**yjiC (NDP-glycosyltransferase YjiC) in Bacillus subtilis**

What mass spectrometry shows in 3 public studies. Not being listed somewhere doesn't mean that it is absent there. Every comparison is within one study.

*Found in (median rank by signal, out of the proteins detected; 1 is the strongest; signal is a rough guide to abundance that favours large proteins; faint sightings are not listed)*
- pellicle biofilm; rank 1100 of 2500 (1 study)

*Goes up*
- pellicle biofilm of Bacillus subtilis NCIB 3610; 20 h vs 8 h of biofilm growth: 2.1-fold (n=3)
- pellicle biofilm of Bacillus subtilis NCIB 3610; 32 h vs 8 h of biofilm growth: 1.9-fold (n=3)

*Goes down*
- cytosolic fraction of Bacillus subtilis 168 carrying pRAG3::isaA grown in LB medium; subtilin-induced IsaA production (2 h) vs non-induced: quantified only in non-induced (n=3)
- Bacillus subtilis cultures grown in LB medium at 37 °C; ymcA deletion vs wild type, before heat shock: quantified only in WT 0 min (n=3)